**Homo sapiens SDCCAG8 (Serologically defined colon cancer antigen 8)**

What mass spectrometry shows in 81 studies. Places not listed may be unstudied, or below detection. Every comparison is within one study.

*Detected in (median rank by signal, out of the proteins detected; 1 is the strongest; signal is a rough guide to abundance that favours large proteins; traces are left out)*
* hCMEC/D3 cells — no. 310 of 3200 (1 study)
* EGI-1 cells — no. 1100 of 5800 (1 study)
* mesenchymal stem cells — no. 1400 of 6300 (1 study)
* germinal vesicle oocytes — no. 2500 of 6000 (1 study)
* H460 cells — no. 2800 of 6500 (1 study)
* HaCaT cells (Homo sapiens with Human alphaherpesvirus 1) — no. 3000 of 6600 (1 study)
* 2-cell embryo — no. 2900 of 6100 (1 study)
* cultured breast cell line — no. 3200 of 6900 (1 study)
* choroid plexus organoids — no. 3100 of 6300 (1 study)
* renal proximal tubular epithelial cells (Homo sapiens with BK polyomavirus) — no. 3600 of 7500 (1 study)
* renal proximal tubular epithelial cells — no. 3700 of 7500 (1 study)
* U937 cells — no. 3400 of 6400 (1 study)
* KM12L4a cells — no. 3200 of 5600 (1 study)
* KBM-7 cells — no. 3700 of 7500 (1 study)
* urothelial cells (Homo sapiens with BK polyomavirus) — no. 3800 of 7500 (1 study)
* MD55A3 cells — no. 3900 of 7700 (1 study)
* urothelial cells — no. 3800 of 7500 (1 study)
* HT-1080 cells — no. 4200 of 8900 (1 study)
* kidney tubular epithelial cells — no. 4300 of 9200 (1 study)
* U1 cells (Homo sapiens with Human immunodeficiency virus 1) — no. 3700 of 6400 (1 study)
* foreskin fibroblasts — no. 4000 of 7200 (1 study)
* 22Rv1 cells — no. 4000 of 7300 (1 study)
* HaCaT cells — no. 4100 of 7500 (2 studies, 3100 to 5100)
* AsPC-1 cells — no. 3900 of 6700 (1 study)
* iPSC-derived retinal pigment epithelium — no. 4400 of 7600 (1 study)
* 1BR3-hTERT cells — no. 4300 of 7400 (1 study)
* TIG-3 cells — no. 4100 of 6700 (1 study)
* NCI-H929 cells — no. 4700 of 8500 (1 study)
* NB1 cells — no. 4200 of 6700 (1 study)
* soleus muscle — no. 3900 of 5800 (1 study)
* Hep3B2.1-7 cells — no. 4200 of 6600 (1 study)
* JJN-3 cells — no. 4800 of 8400 (1 study)
* SNU-423 cells — no. 4200 of 6600 (1 study)
* hTERT RPE-1 cells — no. 4600 of 7800 (2 studies, 4100 to 5100)
* iPSC-derived microglia — no. 4300 of 6500 (1 study)
* OCI-Ly1 cells — no. 4900 of 7900 (1 study)
* THP-1 macrophages — no. 4600 of 7100 (1 study)
* K562 cells — no. 4800 of 7500 (2 studies, 4500 to 5100)
* ARPE-19 cells — no. 5100 of 8300 (1 study)
* THP-1 macrophages (Homo sapiens with Vaccinia virus) — no. 4800 of 7200 (1 study)
* T-REx-293 cells — no. 5400 of 8900 (1 study)
* T-ALL cells — no. 5000 of 7500 (1 study)
* A375 cells — no. 5500 of 9000 (1 study)
* HCT116 cells — no. 5600 of 9000 (1 study)
* MAST109 cells — no. 5500 of 8700 (1 study)
* microglia — no. 5000 of 7200 (1 study)
* RC-K8 cells — no. 5300 of 7800 (1 study)
* NALM-6 cells — no. 5400 of 8100 (1 study)
* SH-SY5Y cells — no. 5700 of 9000 (2 studies, 5100 to 6300)
* A549 cells — no. 5600 of 8600 (2 studies, 4800 to 6300)
* MM.1S cells — no. 5300 of 7600 (2 studies, 4900 to 5700)
* KCNR cells — no. 5700 of 8700 (1 study)
* D283 Med cells — no. 5900 of 9600 (1 study)
* iPSC-derived neuronal cells — no. 5300 of 7600 (1 study)
* embryoid bodies — no. 5800 of 8900 (1 study)
* Mast97 cells — no. 6000 of 8700 (1 study)
* embryonic stem cells — no. 6100 of 8900 (1 study)
* iPSC-derived macrophages — no. 6300 of 9100 (1 study)
* MDA-MB-468 cells — no. 6900 of 11000 (1 study)
* SK-MEL-28 cells — no. 7100 of 11000 (1 study)

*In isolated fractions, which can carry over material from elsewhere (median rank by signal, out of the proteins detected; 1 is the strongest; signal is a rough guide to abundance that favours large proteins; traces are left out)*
* KE-37 cells, centrosomes — no. 520 of 3000 (1 study)

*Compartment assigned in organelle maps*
* cytosol, including cytoskeleton — HCC827 cells, MCF7 cells, NCI-H322 cells, U251 cells

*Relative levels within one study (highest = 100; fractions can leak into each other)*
* MDA-MB-157 cells 100, T47D cells 76, SUM149PT cells 64, HCC1419 cells 62, down to MCF7 cells 41
* HCC1937 cells 100, MDA-MB-453 cells 86, HCC1599 cells 85, MDA-MB-468 cells 75, down to SUM185PE cells 51
* COG-LL-402h cells 100, SUP-B15 cells 81, NALL-1 cells 76, MHH-CALL-3 cells 76, down to MOLT-14 cells 41
* RPE1 cells 100, HEK293T cells 49, HCT116 cells 33, U2OS cells 18

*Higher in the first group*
* human neural stem cells differentiated in culture for 14 days vs human neural stem cells in culture; 14 days of differentiation (PBS) vs undifferentiated: 2.7x (n=3)
* human HEK293T cells; cysteine-free medium vs complete medium (24 h): 1.5x (n=4)
* human HEK293T cells; MLN4924 vs DMSO in cysteine-free medium: 1.5x (n=4)
* H9 human embryonic stem cells differentiating into induced neurons by NGN2 induction; day 1 vs day 0 of neuronal differentiation: 1.4x (n=2)
* H9 human embryonic stem cells differentiating into induced neurons by NGN2 induction; day 6 vs day 0 of neuronal differentiation: 1.5x (n=2)
* H9 human embryonic stem cells differentiating into induced neurons by NGN2 induction; day 8 vs day 0 of neuronal differentiation: 1.5x (n=2)
* H9 human embryonic stem cells differentiating into induced neurons by NGN2 induction; day 10 vs day 0 of neuronal differentiation: 1.5x (n=2)
* H9 human embryonic stem cells differentiating into induced neurons by NGN2 induction; day 12 vs day 0 of neuronal differentiation: 1.8x (n=2)
* human iPSC-derived cells carrying doxycycline-inducible NGN2, cultured feeder-free; day 7 of neuronal induction vs undifferentiated iPSCs: 2.5x (n=3)
* human iPSC-derived cells carrying doxycycline-inducible NGN2, cultured feeder-free; day 14 of neuronal induction vs undifferentiated iPSCs: 2.3x (n=3)
* human induced pluripotent stem cells differentiated into keratinocytes in culture; day 17 of differentiation vs day 0: 1.8x (n=5)
* human Ff-I01 iPSCs differentiated into hepatocyte-like cells in 2D culture; day 17 of differentiation vs day 0 iPSCs: 7.9x (n=2)
* human K029A melanoma cells; chronic BRAF-inhibitor resistant vs parental, both DMSO-treated: 1.4x (n=3)
* human K029A melanoma cells; pitavastatin plus GGPP vs pitavastatin alone, in BRAF-inhibitor resistant cells: 1.4x (n=3)
* human MCF-7 breast cancer cells FACS-sorted from 3D spheroids; co-culture with neural progenitor cells vs spheroids alone: 1.5x (n=4)
* human MIA PaCa-2 pancreatic cancer cells; hydroxychloroquine vs water control: quantified only in HCQ (n=3)
* human ReNcell neural stem cells differentiated into neurons; day 8 vs day 0 of neuronal induction, 2D culture: 1.6x (n=2)
* human RPE1 cells arrested in G1 with palbociclib; enlarged cells vs contact-inhibited cells, both in palbociclib for 6 days: 1.8x (n=3)
* human naive pluripotent stem cells differentiated in 2D culture toward trophectoderm; 2% DMSO vs N2B27 medium without DMSO: 1.5x

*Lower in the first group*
* human A549 cells; influenza A virus infection (18 h) vs mock: 1.8x (n=3)
* cultured human cells; covalent PIN1 inhibitor CL41 vs DMSO: 1.3x (n=2)
* human DLD-1 colorectal cancer cells; WEHI-092 (10 µM, 6 h) vs DMSO: 1.7x (n=5)
* human DLD-1 colorectal adenocarcinoma cells; WEHI-092 (6 h) vs DMSO: 1.7x (n=5)
* embryoid bodies differentiated from human hi12 iPSCs vs human hi12 induced pluripotent stem cells; embryoid bodies vs iPSCs: 1.3x (n=3)
* human HEK293 wild-type cells; hypoxia (1% O2, 1 week) vs normoxia (21% O2): quantified only in Normoxia (n=3)
* human HT-1080 fibrosarcoma cells; RSL3 vs vehicle (DMSO): 1.3x (n=3)
* human induced pluripotent stem cells 201B7 vs human dermal fibroblasts HDF1388 in culture; iPSC 201B7 vs parental dermal fibroblasts: 2.3x (n=3)
* human K029A melanoma cells; pitavastatin (24 h) vs DMSO, in BRAF-inhibitor resistant cells: 1.4x (n=3)
* early-stage non-small cell lung cancer tumours; large cell neuroendocrine carcinoma vs adenocarcinoma: 1.3x (n=10)
* human MDA-MB-231 breast cancer cells; WEHI-092 (10 µM, 24 h) vs DMSO: 1.7x (n=5)
* human MDA-MB-231 breast cancer cells; WEHI-092 (24 h) vs DMSO: 1.7x (n=5)
* human mesenchymal stem cells during induced adipogenic differentiation; day 2 vs day 0 of adipogenic induction, no inhibitor: 1.9x (n=3)
* human PaTu-8902 pancreatic cancer cells; 500 nM brequinar (7 days) vs DMSO: 1.5x (n=3)
* human PaTu-8902 pancreatic cancer cells; 5 uM brequinar (7 days) vs DMSO: 1.4x (n=3)
* human PaTu-8988T pancreatic cancer cells; 5 uM brequinar (24 h) vs DMSO: 1.8x (n=3)
* human PC3 cells; compound T (48 h) vs DMSO: 1.7x (n=3)
* human SEM B-cell acute lymphoblastic leukemia cells carrying an auxin-inducible degron on CTCF; CTCF degradation by IAA (12 h) vs untreated: 1.3x (n=3)
* human SEM B-cell acute lymphoblastic leukemia cells carrying an auxin-inducible degron on CTCF; CTCF degradation by IAA (24 h) vs untreated: 1.5x (n=3)
* human SEM B-cell acute lymphoblastic leukemia cells carrying an auxin-inducible degron on CTCF; CTCF degradation by IAA (48 h) vs untreated: 1.4x (n=3)
* human SH-SY5Y neuroblastoma cells; differentiation for 10 days vs undifferentiated, wild type: 1.9x (n=3)
* PMA-differentiated human THP-1 macrophages; MVA infection (12 h) vs mock-infected (12 h): 1.5x (n=2)
* PMA-differentiated human THP-1 macrophages; MVA infection with cytosine arabinoside (12 h) vs mock-infected (12 h): 1.5x (n=2)
* human U937 promonocytic cells; DON vs untreated: 1.6x (n=3)
* human U937 promonocytic cells; DON plus prostratin vs untreated: 1.8x (n=3)
* human VL-17A cells (HepG2 derivative overexpressing alcohol dehydrogenase and CYP2E1); 100 mM ethanol for 48 h vs untreated: 1.9x (n=5)

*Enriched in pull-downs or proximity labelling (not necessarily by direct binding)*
* streptavidin pull-downs from human HEK293T (Flp-In T-REx 293) cells with tetracycline-induced expression of the biotin ligase BirA*, grown with biotin; PSMA4-BirA* pull-down vs BirA* alone: 2.5x (n=4)

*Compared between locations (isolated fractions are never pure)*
* Homo sapiens; foreskin fibroblasts vs HS980 embryonic stem cells: 2.1x higher (n=3)

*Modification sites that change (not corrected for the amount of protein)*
* S4 phosphorylation (Q86SQ7): human OVCAR5 ovarian cancer cells; cisplatin for 24 h vs untreated, V5 control cells: 1.8x lower (n=4)
* S92 phosphorylation (Q86SQ7): human retinal pigment epithelial cells; USP7 inhibitor (2 h) vs untreated: 1.3x lower (n=3)
* S92 phosphorylation (Q86SQ7): human retinal pigment epithelial cells; USP7 inhibitor (4 h) vs untreated: 1.4x lower (n=2)
* S92 phosphorylation (Q86SQ7): human RPE1 epithelial cells; DYRK1B-SFB overexpression (doxycycline, 36 h) vs DYRK1B control line: 1.6x lower (n=2)
* S92 phosphorylation (Q86SQ7): human pluripotent stem cells differentiating into cerebral organoids; 1 day vs 0 min of differentiation: 1.3x lower (n=4)